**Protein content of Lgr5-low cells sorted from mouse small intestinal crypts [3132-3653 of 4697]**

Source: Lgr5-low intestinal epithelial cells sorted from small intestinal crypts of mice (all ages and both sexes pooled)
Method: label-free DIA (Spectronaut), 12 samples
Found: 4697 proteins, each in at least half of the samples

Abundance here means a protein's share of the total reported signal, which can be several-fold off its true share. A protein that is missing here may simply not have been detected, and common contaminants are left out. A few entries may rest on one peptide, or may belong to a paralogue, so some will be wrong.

Gns: 24 ppm; Acaca: 24 ppm; Isy1: 24 ppm; Glipr2: 24 ppm; H2-T23: 24 ppm; Herc4: 24 ppm; Slc25a45: 24 ppm; Pik3r1: 24 ppm; Zfand6: 24 ppm; Ppil3: 24 ppm, detected in 10 of 12; Serpina1a/Serpina1c: 24 ppm; Cds1: 24 ppm; Cyp4b1: 24 ppm; Gm2a: 24 ppm, detected in 11 of 12; Tspan15: 24 ppm; Rab8b: 24 ppm; Tbc1d13: 24 ppm; Rep15: 24 ppm; Cox7a2l: 24 ppm; Gsdme: 24 ppm; Vamp7: 24 ppm; Ccdc22: 24 ppm; Gusb: 24 ppm; Tnik: 24 ppm; Coq5: 24 ppm.
Ptpn2: 24 ppm; Ash2l: 24 ppm; Mink1: 24 ppm; Fam98a: 24 ppm; Limk2: 24 ppm; Desi2: 24 ppm, detected in 9 of 12; Ccz1: 24 ppm; Gabpa: 24 ppm; Pole3: 24 ppm; Tnpo3: 24 ppm; Sgsm3: 24 ppm; Celsr2: 24 ppm; Rab9a: 24 ppm; Akap7: 24 ppm, detected in 11 of 12; Nmnat3: 24 ppm; Prp4k: 24 ppm; Gnb3: 24 ppm, detected in 10 of 12; Rraga: 24 ppm; Ddx27: 24 ppm; Ppp1r8: 24 ppm; Thoc2: 24 ppm; Fam3c: 23 ppm; Prim1: 23 ppm; Psmg3: 23 ppm; Tom1l1: 23 ppm.
Oxsm: 23 ppm; Tpk1: 23 ppm; Bag1: 23 ppm; Lrrfip1: 23 ppm; Sra1: 23 ppm; Pde4dip: 23 ppm; Foxk1: 23 ppm; Eps8: 23 ppm; Slmap: 23 ppm; Usp19: 23 ppm; Ppp4r1: 23 ppm; Ints11: 23 ppm; Ubr5: 23 ppm; Elmo3: 23 ppm; Txlna: 23 ppm; Ahctf1: 23 ppm; Mfn1: 23 ppm; Ca13: 23 ppm; Ciao2a: 23 ppm; Nectin2: 23 ppm; Ddah1: 23 ppm; Ppil2: 23 ppm; Wrnip1: 23 ppm; Rnaseh2b: 23 ppm; Stam2: 23 ppm.
Trappc5: 23 ppm; Cnp: 23 ppm; Ftsj3: 23 ppm; Cox16: 23 ppm; Tns3: 23 ppm; Ppp2r5e: 23 ppm; Ranbp9: 23 ppm; Vac14: 23 ppm; Soat1: 23 ppm; Zpr1: 23 ppm; Utp4: 23 ppm; Uck2: 23 ppm; Pkn2: 23 ppm; Colgalt1: 23 ppm; Stag2: 23 ppm; Prps1: 23 ppm; Trmt10c: 23 ppm; Trip12: 23 ppm; Pafah2: 23 ppm; Gsk3a: 23 ppm; Ppp2r1b: 23 ppm; Neurl4: 23 ppm; Ripk1: 23 ppm; Ankrd17: 23 ppm; Krr1: 23 ppm.
Kpna6: 23 ppm; Nudt2: 23 ppm; Cog1: 23 ppm; Stat3: 23 ppm; Mtif2: 23 ppm; Mrpl10: 23 ppm; Hspbp1: 23 ppm; Hspa1l: 23 ppm, detected in 9 of 12; Sigirr: 23 ppm; Ndufaf4: 23 ppm; Tmem120a: 23 ppm; Ifit1: 22 ppm; Arhgef1: 22 ppm; Pgm2l1: 22 ppm; Rrp9: 22 ppm; Strn4: 22 ppm; Mrtfb: 22 ppm; Cnbp: 22 ppm; Agps: 22 ppm; Cpsf2: 22 ppm; Cul2: 22 ppm; Lancl2: 22 ppm; Hirip3: 22 ppm; Pelp1: 22 ppm; Mrpl52: 22 ppm.
Lsm7: 22 ppm; Fyco1: 22 ppm; Rabl6: 22 ppm; Gba1: 22 ppm; Mtfp1: 22 ppm; Elovl1: 22 ppm; Arhgap5: 22 ppm; Yes1: 22 ppm; Elp1: 22 ppm; Cdk5: 22 ppm; Spint2: 22 ppm; Cd63: 22 ppm; Txnrd2: 22 ppm; Dcxr: 22 ppm; Plekha2: 22 ppm; Mecp2: 22 ppm; Aldh4a1: 22 ppm; Dag1: 22 ppm; Tnks1bp1: 22 ppm; Ric8a: 22 ppm; Unc45a: 22 ppm; Tmem43: 22 ppm; Nenf: 22 ppm; Rnf126: 22 ppm; Cyp27a1: 22 ppm.
Nob1: 22 ppm; Ctsc: 22 ppm; Dnttip2: 22 ppm; Lhpp: 22 ppm; Rsl24d1: 22 ppm, detected in 8 of 12; Cfap157: 22 ppm, detected in 9 of 12; Kcmf1: 22 ppm; Arhgap18: 22 ppm; Ca8: 22 ppm; Trmt6: 22 ppm; Zc3hc1: 22 ppm; Seh1l: 22 ppm; Vdr: 21 ppm; Cnot9: 21 ppm; Dctn5: 21 ppm; Mapk14: 21 ppm; Gnl3: 21 ppm; Armc8: 21 ppm; Fam114a1: 21 ppm; Pcnt: 21 ppm; Selenoh: 21 ppm; Hat1: 21 ppm; Eps15: 21 ppm; Elp2: 21 ppm; Mgat3: 21 ppm.
Hdhd5: 21 ppm; Gosr2: 21 ppm; Exosc8: 21 ppm; Zbp1: 21 ppm; Cc2d1b: 21 ppm; Wiz: 21 ppm; Btnl1: 21 ppm; Abcc3: 21 ppm; Tssc4: 21 ppm; Mrps14: 21 ppm; Zfand2b: 21 ppm; Acbd5: 21 ppm; Akap9: 21 ppm; Ebna1bp2: 21 ppm; Ubqln2: 21 ppm; Rsrc2: 21 ppm; Clic4: 21 ppm; Atg5: 21 ppm; Acot9: 21 ppm; Commd6: 21 ppm; Polr2d: 21 ppm; Gatc: 21 ppm; Rp2: 21 ppm; Atrx: 21 ppm; Uhrf1: 21 ppm.
Nudcd1: 21 ppm; Las1l: 21 ppm; Pou2f1: 21 ppm; Ndc1: 21 ppm; Gna13: 21 ppm; Ern2: 21 ppm; Erlin1: 21 ppm; Rab5b: 21 ppm; Xrcc1: 21 ppm; Fbxo22: 21 ppm; Tgoln1: 21 ppm; Fnta: 21 ppm; Strn3: 21 ppm; Tmem126a: 21 ppm; Ppp3r1: 21 ppm; Esrp2: 21 ppm; Arid1a: 21 ppm; Gorasp1: 21 ppm; Scgn: 21 ppm; Atg7: 21 ppm; Inpp1: 21 ppm; Hpf1: 21 ppm; Lmf2: 21 ppm; Tcea3: 21 ppm; Thumpd3: 21 ppm.
Gfm2: 21 ppm; Wdr46: 21 ppm; Cstf1: 20 ppm; Ckap4: 20 ppm; Morf4l2: 20 ppm; Hsdl1: 20 ppm; Pgap1: 20 ppm; Ptrhd1: 20 ppm; Stx18: 20 ppm; Pigb: 20 ppm, detected in 11 of 12; Tcaf2: 20 ppm; Cldn2: 20 ppm; Dqx1: 20 ppm; Sigmar1: 20 ppm; Rheb: 20 ppm; Oasl1: 20 ppm; Vps52: 20 ppm; Gfer: 20 ppm; Espn: 20 ppm; Cdkn2aipnl: 20 ppm; Ptpn11: 20 ppm; Mtfr1l: 20 ppm; Dctn6: 20 ppm; Hsd17b2: 20 ppm; Sirt2: 20 ppm.
Arfip2: 20 ppm; Exoc8: 20 ppm; Ints5: 20 ppm; Plcd1: 20 ppm; Rpap3: 20 ppm; Chkb: 20 ppm; Alg11: 20 ppm; Cggbp1: 20 ppm; Pard3: 20 ppm; Nudt4: 20 ppm; Atp6v1c1: 20 ppm; Igf2r: 20 ppm; Dpp9: 20 ppm; Kcnq1: 20 ppm; Rhoc: 20 ppm; Stx4: 20 ppm; Naa30: 20 ppm; Coa6: 20 ppm, detected in 10 of 12; Nosip: 20 ppm; Acnat1: 20 ppm; Ube2g1: 20 ppm; Polr1d: 20 ppm; Stk39: 20 ppm; Trpm4: 20 ppm; Styk1: 20 ppm.
Tbce: 20 ppm; Trmt61a: 20 ppm; Ttc39a: 20 ppm; Cdc42bpb: 20 ppm; Slc26a6: 20 ppm; Setd2: 20 ppm; Bop1: 20 ppm; Fmo4: 20 ppm; Nfkb1: 20 ppm; Cnot7: 20 ppm; Znf593: 20 ppm; Oasl2: 20 ppm; Atp6v0a1: 20 ppm; Mvb12a: 20 ppm; Aldh7a1: 20 ppm; Vps26c: 20 ppm; Pusl1: 20 ppm; Polr2l: 20 ppm; Cdc23: 20 ppm; Pcyox1l: 20 ppm; Pnkp: 20 ppm; Epb41: 20 ppm; Mkx: 20 ppm, detected in 9 of 12; Dus3l: 20 ppm; Cdx2: 19 ppm.
Wdr4: 19 ppm; Ints1: 19 ppm; mt-Nd3: 19 ppm, detected in 11 of 12; Vps53: 19 ppm; Rab11fip1: 19 ppm; Il19: 19 ppm; Nudcd3: 19 ppm; Diablo: 19 ppm; Snapin: 19 ppm; Dennd10: 19 ppm; Hax1: 19 ppm; Parva: 19 ppm; Ptcd2: 19 ppm; Znrd2: 19 ppm; Mcrip2: 19 ppm; Dnajb1: 19 ppm; Tacc2: 19 ppm; Ptpmt1: 19 ppm; Numb: 19 ppm; Cog2: 19 ppm; Parn: 19 ppm; Rap1gap: 19 ppm, detected in 11 of 12; Rab19: 19 ppm, detected in 11 of 12; Spag7: 19 ppm; Guca2b: 19 ppm.
Trim2: 19 ppm; Cul4a: 19 ppm; Cd38: 19 ppm; Vcpip1: 19 ppm; Chchd1: 19 ppm; Atp6ap2: 19 ppm; Chtop: 19 ppm; Tprkb: 19 ppm; Smug1: 19 ppm; Egfr: 19 ppm; Dap: 19 ppm; Bid: 19 ppm; Far2: 19 ppm; Mars2: 19 ppm; Anapc4: 19 ppm; Shc1: 19 ppm; Abcb1b: 19 ppm; Utp15: 19 ppm; Hopx: 19 ppm; Sdr39u1: 19 ppm; Pex5: 19 ppm; Kif4: 19 ppm; Slc44a3: 19 ppm; Mlkl: 19 ppm, detected in 10 of 12; Tap2: 19 ppm.
Znf598: 19 ppm; Adgre5: 19 ppm; Znf622: 19 ppm; Kif21a: 19 ppm; Msto1: 19 ppm; Defa1: 19 ppm; Ppan: 19 ppm; Cdk6: 19 ppm; Lias: 19 ppm; Ubxn4: 19 ppm; Rbbp6: 19 ppm; Ptprz1: 19 ppm, detected in 11 of 12; Ppp1r2: 19 ppm; Polr2j: 19 ppm; Vps37b: 19 ppm; Fyb1: 19 ppm; Tspan14: 19 ppm; Cyp3a25: 19 ppm; C1galt1c1: 19 ppm; Ddx50: 19 ppm; Znf638: 19 ppm; Uprt: 19 ppm; Pigu: 19 ppm; Fnbp1l: 18 ppm; Synrg: 18 ppm.
Bcar3: 18 ppm; Tbk1: 18 ppm; Ranbp10: 18 ppm; Esyt1: 18 ppm; Plscr1: 18 ppm; Tubgcp2: 18 ppm; Mrpl57: 18 ppm; Ppp6r1: 18 ppm; Pcsk1: 18 ppm; Cfl2: 18 ppm; Pnpla6: 18 ppm; Marchf5: 18 ppm; Exosc10: 18 ppm; Trip10: 18 ppm; Tvp23b: 18 ppm; Mlxipl: 18 ppm; Slc9a1: 18 ppm; Mre11: 18 ppm; Topbp1: 18 ppm; Sil1: 18 ppm; Derl2: 18 ppm, detected in 11 of 12; Aldoc: 18 ppm; Tmem256: 18 ppm; Mbd3: 18 ppm; Osbpl2: 18 ppm.
Guf1: 18 ppm; Trmt1: 18 ppm; Luzp1: 18 ppm; Lbh: 18 ppm, detected in 11 of 12; Vps37c: 18 ppm; Klf3: 18 ppm; Taf8: 18 ppm; Ccdc43: 18 ppm; Tma16: 18 ppm; Slc12a9: 18 ppm; Septin6: 18 ppm; Acsm3: 18 ppm; Hscb: 18 ppm; Rwdd1: 18 ppm; Scyl1: 18 ppm; Alg2: 18 ppm; Slc12a7: 18 ppm; Ggt1: 18 ppm, detected in 10 of 12; Mlst8: 18 ppm; Nvl: 18 ppm; Stau1: 18 ppm; Spout1: 18 ppm; Cul4b: 18 ppm; Cep43: 18 ppm, detected in 11 of 12; Epb41l5: 18 ppm.
Fam76b: 18 ppm; Mfn2: 18 ppm; Washc1: 18 ppm; Frmd8: 18 ppm; Sdhd: 18 ppm; Gstm7: 18 ppm; Ddx56: 18 ppm; Xpot: 18 ppm; Nadk: 18 ppm; Dnajc1: 18 ppm; Rcc1l: 18 ppm; Fdx2: 18 ppm, detected in 11 of 12; Mfsd10: 18 ppm; Gtf2e1: 18 ppm; Srp19: 18 ppm; Ngly1: 18 ppm; Lmbrd1: 18 ppm; Rab3ip: 18 ppm, detected in 10 of 12; Vma22: 18 ppm; Hdac2: 17 ppm; Cwc22: 17 ppm; Clasp1: 17 ppm; Rnf181: 17 ppm, detected in 11 of 12; Atp2c1: 17 ppm; Ints9: 17 ppm.
Mtpap: 17 ppm; Galt: 17 ppm; Polr2g: 17 ppm; Nhsl3: 17 ppm; Slc43a2: 17 ppm; Spin1: 17 ppm; Dcaf1: 17 ppm; Alkbh5: 17 ppm; Ubxn7: 17 ppm; Dnm1: 17 ppm; Selenot: 17 ppm; Nhlrc3: 17 ppm; Fars2: 17 ppm; Nt5c3b: 17 ppm; Nt5dc1: 17 ppm; Lipe: 17 ppm; Ube4a: 17 ppm; Mier1: 17 ppm; Prickle2: 17 ppm; Mrgbp: 17 ppm; Cdc26: 17 ppm; Strip1: 17 ppm; Mad1l1: 17 ppm; Akt1: 17 ppm; Sdcbp: 17 ppm.
Kif11: 17 ppm; Znf830: 17 ppm; Skap2: 17 ppm; Maip1: 17 ppm; Hdac3: 17 ppm; Tbc1d5: 17 ppm; Rbmxl1: 17 ppm; Armc1: 17 ppm; Ctdp1: 17 ppm; Dimt1: 17 ppm; Rgs12: 17 ppm; Lsm14a: 17 ppm; Bag4: 17 ppm; Kat7: 17 ppm; Smarcd1: 17 ppm, detected in 10 of 12; Myef2: 17 ppm; Thoc3: 17 ppm; Tefm: 17 ppm; Exosc3: 17 ppm; Mrps18b: 17 ppm; Vnn1: 17 ppm, detected in 10 of 12; Naa35: 17 ppm; Mgat2: 17 ppm, detected in 9 of 12; Ate1: 17 ppm; Nol9: 17 ppm.
Pcm1: 17 ppm; Wdr82: 17 ppm; B4galt1: 17 ppm; Eral1: 17 ppm; Usp24: 17 ppm; Nufip2: 17 ppm; Eef2k: 17 ppm; Wdr74: 17 ppm; Mphosph10: 17 ppm; Nek7: 17 ppm; Grtp1: 17 ppm; Nisch: 17 ppm; L1cam: 17 ppm; Pygl: 17 ppm; Tbc1d4: 17 ppm; Cobll1: 17 ppm; Selenoo: 16 ppm; Rbp7: 16 ppm; Uros: 16 ppm; Wdhd1: 16 ppm; Kifc1: 16 ppm; Tagln: 16 ppm.